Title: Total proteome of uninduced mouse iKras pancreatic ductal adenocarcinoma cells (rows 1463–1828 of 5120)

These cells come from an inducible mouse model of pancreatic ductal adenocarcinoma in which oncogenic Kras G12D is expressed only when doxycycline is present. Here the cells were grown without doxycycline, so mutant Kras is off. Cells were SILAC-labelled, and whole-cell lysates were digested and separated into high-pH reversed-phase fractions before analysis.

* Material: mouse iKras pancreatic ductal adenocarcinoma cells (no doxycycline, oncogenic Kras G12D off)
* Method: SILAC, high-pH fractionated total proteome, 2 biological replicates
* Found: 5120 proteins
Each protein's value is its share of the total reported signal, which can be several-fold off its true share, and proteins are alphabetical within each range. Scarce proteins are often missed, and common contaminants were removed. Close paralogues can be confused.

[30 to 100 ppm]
* Abcf3
* Acot1
* Acsf2
* Actbl2
* Actn2
* Acyp1
* Adh7
* Adrm1
* Agl
* Aim2
* Akr1c12
* Akt1
* Ank3
* Ankhd1
* Ap3m1
* Apip
* Aqr
* Arf4
* Arf6
* Arfgef1
* Arhgef5
* Arhgef7
* Armc1
* Arpc1a
* Asah1
* Aspscr1
* Atl3
* Atp5me
* Atp6v0a1
* Atp6v1e1
* Atp6v1g1
* Atrx
* Baiap2l1
* Bax
* Bcar1
* Bcas2
* Bcat2
* Brix1
* Bsg
* Btaf1
* Casp6
* Cavin2
* Ccar2
* Ccdc43
* Cdc123
* Cdc5l
* Cdc73
* Cdkn2aipnl
* Cdkn2b
* Celf1
* Cenpv
* Cert1
* Cgnl1
* Ckap4
* Clpp
* Cmas
* Commd3
* Commd9
* Cops8
* Copz1
* Cox5b
* Cpsf1
* Cpsf3
* Cpsf6
* Cpsf7
* Cpt2
* Creg1
* Crlf3
* Csnk1a1
* Csnk2b
* Cstf2
* Ctsz
* Dbt
* Dctn4
* Ddost
* Ddx20
* Ddx27
* Dera
* Dhfr
* Dhx36
* Dlg1
* Dnajb11
* Dnajc3
* Dnajc7
* Dnmt1
* Dock1
* Dohh
* Dpp9
* Dusp3
* Edf1
* Eif2b2
* Eif2b5
* Elac2
* Elp2
* Emc1
* Eml2
* Eml4
* Enpp1
* Eny2
* Epn3
* Eps8
* Erlin2
* Exoc4
* F11r
* Fadd
* Faf2
* Fam50a
* Fau
* Fkbp2
* Fkbp5
* Fnbp1l
* Fnta
* Gaa
* Gemin5
* Gid8
* Glmp
* Gmppb
* Gnai3
* Gnaq
* Gnpnat1
* Golga2
* Gps1
* Gpx4
* Grcc10
* Grwd1
* Gstm5
* Gtf2b
* Guk1
* H1-5
* H6pd
* Hbs1l
* Hdac6
* Hddc2
* Heatr5a
* Heatr5b
* Hibch
* Hip1
* Hmgb3
* Hnrnph2
* Hook3
* Hspbp1
* Iah1
* Igbp1
* Igf2bp2
* Igf2bp3
* Igfbp7
* Ipo11
* Irf2bpl
* Itgav
* Kif1c
* Klc4
* Lad1
* Larp1
* Larp7
* Ldlr
* Lig1
* Lman2
* Lrrc59
* Map6
* Marcksl1
* Mccc2
* Mecr
* Mov10
* Mpi
* Mroh1
* Mrpl1
* Mrpl10
* Mrpl12
* Mrpl46
* Mrps22
* Mrps9
* Mrto4
* Mta2
* Mtor
* Mvd
* Myo1b
* Myo5a
* Nans
* Nat10
* Nbeal2
* Ncapg
* Ndrg2
* Ndufa5
* Ndufa6
* Ndufa8
* Ndufb10
* Ndufs6
* Ndufv2
* Ndufv3
* Nedd4l
* Nhlrc2
* Nid1
* Nifk
* Nip7
* Nisch
* Nit1
* Nit2
* Nmral1
* Nnt
* Nol7
* Npc2
* Npm3
* Nt5c3b
* Nudcd2
* Nup37
* Nup62
* Nxf1
* Oga
* Opa1
* P4ha1
* Paox
* Parp3
* Pawr
* Pcyt2
* Pdcd10
* Pdcd4
* Pdcl3
* Pds5a
* Pfkp
* Pgls
* Phf5a
* Phpt1
* Picalm
* Pin1
* Plcb3
* Plekha2
* Plod3
* Pml
* Pmm2
* Pnkp
* Pnpt1
* Pole
* Polr2c
* Polr2d
* Ppp1cc
* Ppp1r18
* Ppp2r1b
* Ppp4r2
* Ppp4r3b
* Ppp6r3
* Prkar2b
* Prkca
* Prkcd
* Prkra
* Prmt5
* Prp4k
* Prpf31
* Prpsap1
* Prpsap2
* Prrc1
* Psme4
* Psmg1
* Ptbp3
* Pura
* Purb
* Pycr3
* Ester hydrolase C11orf54 homolog (Q91V76)
* Rab1b
* Rab3gap1
* Rab3gap2
* Rad21
* Rad50
* Rbm10
* Rbm17
* Rbm47
* Rbp2
* Rela
* Rexo2
* Rfc2
* Rida
* RO60
* Rpap3
* Rpn2
* Rpp30
* Rprd1b
* Rragc/Rragd
* Rras
* Rrp1
* Rrp9
* Rsl1d1
* RtcA
* Rtn3
* Rwdd1
* S100a13
* Sart1
* Sart3
* Scly
* Scoc
* Scrib
* Sec13
* Sec24b
* Septin10
* Sf3b4
* Sf3b5
* Sfxn1
* Sh3bgrl3
* Shtn1
* Slc12a7
* Slc25a11
* Smarca4
* Smarca5
* Smc4
* Snap47
* Snrpa
* Snw1
* Snx9
* Sqstm1
* Srpk1
* Srsf11
* Stam2
* Stat3
* Stk3
* Strn
* Strn3
* Stub1
* Supt6h
* Surf4
* Tars2
* Tax1bp3
* Tbc1d32
* Tbca
* Tbrg4
* Thumpd3
* Tigar
* Timm50
* Timm8b
* Tinagl1
* Trim23
* Trim56
* Trip10
* Trip6
* Trmt112
* Trmt1l
* Tsnax
* Ttyh3
* Twf2
* Uba5
* Ubap2
* Ube3a
* Ube4b
* Ublcp1
* Ubqln1
* Ubqln2
* Ubqln4
* Ubtf
* Ubxn1
* Uqcrb
* Uqcrh
* Urod
* Usp4
* Vac14
* Vamp7
* Vapa
* Vnn1
* Vps16
* Vps33a
* Vta1
* Wasf2
* Washc4
* Washc5
* Wdr43
* Wdr6
* Wnk1
* Yap1
* Ythdf3
* Znf207